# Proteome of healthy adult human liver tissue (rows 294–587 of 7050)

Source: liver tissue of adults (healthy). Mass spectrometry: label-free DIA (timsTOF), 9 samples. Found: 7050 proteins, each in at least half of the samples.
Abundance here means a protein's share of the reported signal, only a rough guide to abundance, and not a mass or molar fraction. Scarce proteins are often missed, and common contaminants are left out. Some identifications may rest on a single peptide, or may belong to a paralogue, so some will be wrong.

Rank	Gene	Abundance (%)
294	AKR1C1	0.064
295	EEF1G	0.064
296	RPS25	0.064
297	ST13	0.063
298	VCP	0.063
299	CTSD	0.063
300	NCL	0.063
301	ATP5ME	0.063
302	UPB1	0.063
303	TUBB6	0.062
304	FGG	0.062
305	COX7A2	0.062
306	ESD	0.062
307	PGD	0.062
308	ALDH3A2	0.062
309	PSAT1	0.062
310	DLST	0.062
311	ACOX2	0.062
312	CYC1	0.061
313	TPM3	0.061
314	MYL12A	0.061
315	HBG2	0.061
316	HPX	0.061
317	PSAP	0.061
318	NIPSNAP1	0.06
319	AOC3	0.06
320	PRDX4	0.06
321	PGRMC2	0.06
322	ACADVL	0.06
323	AHNAK	0.059
324	PTK2	0.059
325	FTL	0.058
326	HGD	0.058
327	CTSZ	0.058
328	CAD	0.058
329	HSD17B13	0.058
330	RPS9	0.058
331	AIFM1	0.058
332	VTN	0.057
333	PON3	0.057
334	HEBP1	0.057
335	CARHSP1	0.057
336	CMBL	0.056
337	SFXN1	0.056
338	LGALS1	0.056
339	HAGH	0.056
340	PARK7	0.056
341	RPS18	0.055
342	MMAB	0.055
343	MTARC2	0.055
344	DEFA3	0.055
345	A2M	0.055
346	GNMT	0.055
347	RBP1	0.054
348	HNRNPC	0.054
349	YWHAB	0.054
350	MYH11	0.054
351	SDHA	0.053
352	TAGLN2	0.053
353	RPL7	0.053
354	TYMP	0.053
355	HBE1	0.053
356	TTR	0.053
357	YWHAQ	0.052
358	RPS7	0.052
359	PGK2	0.052
360	APMAP	0.052
361	AGL	0.052
362	ACO1	0.052
363	GUSB	0.052
364	RRBP1	0.051
365	CLTC	0.051
366	EEF1B2	0.051
367	MYH10	0.051
368	ALAD	0.051
369	GANAB	0.051
370	CYP4F2	0.051
371	AK4	0.05
372	S100A9	0.05
373	EPHX2	0.05
374	LRRC59	0.05
375	GBE1	0.05
376	ETFDH	0.05
377	HSPA1L	0.05
378	AKR7A3	0.05
379	ATP5MG	0.049
380	NNT	0.049
381	TTC38	0.049
382	DDOST	0.049
383	IGHG2	0.048
384	SPR	0.048
385	GC	0.048
386	HSP90AA4P	0.048
387	PTMS	0.048
388	CYP2C19	0.048
389	IRAG2	0.047
390	HMGCL	0.047
391	CLU	0.047
392	APOE	0.047
393	BDH1	0.047
394	GPI	0.047
395	ATP5PB	0.047
396	HINT2	0.046
397	ATP5PO	0.046
398	TOR1AIP1	0.046
399	TPP1	0.046
400	NAPRT	0.046
401	NADK2	0.046
402	ACSM2A	0.046
403	RPS16	0.046
404	GSS	0.045
405	DDAH1	0.045
406	TUBB3	0.045
407	PREX1	0.045
408	ALDH8A1	0.045
409	ECHDC2	0.045
410	ENO3	0.045
411	FLNA	0.044
412	FXYD1	0.044
413	TUBB2A	0.044
414	RPL26	0.044
415	RPN1	0.044
416	RPL4	0.044
417	LASP1	0.043
418	POR	0.043
419	FAU	0.043
420	UBE2N	0.043
421	STOML2	0.043
422	FKBP2	0.043
423	FMO5	0.043
424	GGH	0.043
425	PSMA5	0.043
426	RPS14	0.042
427	PCBP1	0.042
428	LDHD	0.042
429	HSD17B10	0.042
430	DMGDH	0.042
431	ACOX1	0.042
432	RPL27A	0.042
433	HNRNPH1	0.042
434	CAPZA2	0.042
435	BAAT	0.041
436	RPSA	0.041
437	PSMA7	0.041
438	LUM	0.041
439	HNRNPU	0.041
440	ACSM3	0.041
441	PIPOX	0.041
442	TBCA	0.041
443	CS	0.041
444	PSMC3	0.041
445	XRCC5	0.041
446	POTEKP	0.041
447	PRELP	0.04
448	ATP1A1	0.04
449	TLN1	0.04
450	CPT2	0.04
451	RPS12	0.04
452	RAD23A	0.04
453	SLC25A20	0.04
454	COMT	0.04
455	SPTBN1	0.04
456	YWHAG	0.039
457	HSDL2	0.039
458	SARDH	0.039
459	UQCRFS1	0.039
460	ADH5	0.039
461	TTC36	0.039
462	PCBP2	0.039
463	HNRNPA3	0.039
464	BCKDHA	0.038
465	COX5A	0.038
466	ANXA4	0.038
467	RAD23B	0.038
468	SERPINA3	0.038
469	PCCB	0.037
470	VDAC1	0.037
471	SLC25A1	0.037
472	VCL	0.037
473	MYH9	0.037
474	GCLC	0.037
475	COL6A3	0.037
476	LRPPRC	0.037
477	H2BC20P/H2BC19P	0.037
478	FAHD2A	0.037
479	RNH1	0.037
480	LONP1	0.036
481	GDA	0.036
482	PPA2	0.036
483	HNRNPAB	0.036
484	DAD1	0.036
485	ACTN4	0.036
486	IVD	0.036
487	RPS3	0.036
488	PDHB	0.036
489	HNMT	0.036
490	RPS2	0.036
491	ARF6	0.035
492	RPL6	0.035
493	APOC4-APOC2	0.035
494	TPM1	0.035
495	CYB5R3	0.035
496	ATP1B1	0.035
497	UQCRB	0.035
498	HLA-B	0.035
499	SERPINC1	0.034
500	UBE2L3	0.034
501	NDUFV2	0.034
502	GPT	0.034
503	GPX1	0.034
504	CYB5B	0.034
505	BPHL	0.034
506	RPL7A	0.034
507	PPA1	0.034
508	FGB	0.033
509	LCP1	0.033
510	TKT	0.033
511	S100A6	0.033
512	FN1	0.033
513	GNG12	0.033
514	ACOT1	0.033
515	GAA	0.033
516	QDPR	0.032
517	YWHAH	0.032
518	AKR1C3	0.032
519	UQCRC2	0.032
520	SHMT2	0.032
521	DUT	0.032
522	UBA1	0.032
523	KMO	0.032
524	NAMPT	0.032
525	HDGF	0.032
526	EIF4A1	0.032
527	WDR1	0.032
528	CUTA	0.032
529	CYP2D6	0.032
530	NDUFS8	0.032
531	HIBCH	0.032
532	AADAC	0.032
533	ALDH5A1	0.032
534	RPL12	0.032
535	ACOT13	0.032
536	KPNB1	0.032
537	TMSB10	0.032
538	APOH	0.031
539	MT-ATP6	0.031
540	ANP32A	0.031
541	APOB	0.031
542	VDAC2	0.031
543	HNRNPF	0.031
544	GALM	0.031
545	CCT8	0.031
546	ALDOA	0.031
547	NAAA	0.031
548	MCCC2	0.031
549	ITIH4	0.031
550	SLC4A1	0.031
551	COL6A1	0.031
552	FAM151A	0.03
553	NPM1	0.03
554	RAB11B	0.03
555	ADI1	0.03
556	RPS13	0.03
557	TDRD12	0.03
558	SORBS2	0.03
559	CLTA	0.03
560	GLOD4	0.03
561	GLO1	0.03
562	SRSF1	0.03
563	HINT1	0.03
564	CKAP4	0.029
565	KHK	0.029
566	RPL15	0.029
567	LYPLA1	0.029
568	PSMA1	0.029
569	UGT2B17	0.029
570	EIF5	0.029
571	MPC2	0.029
572	CGN	0.029
573	EEF1D	0.029
574	RAB7A	0.029
575	NME2	0.029
576	RAP1B	0.029
577	NDUFA2	0.029
578	MOGS	0.028
579	RPLP0	0.028
580	STIP1	0.028
581	LAMP2	0.028
582	MAT2B	0.028
583	CPNE3	0.028
584	DYNLRB1	0.028
585	LMF2	0.028
586	NUCB1	0.028
587	NDUFA5	0.028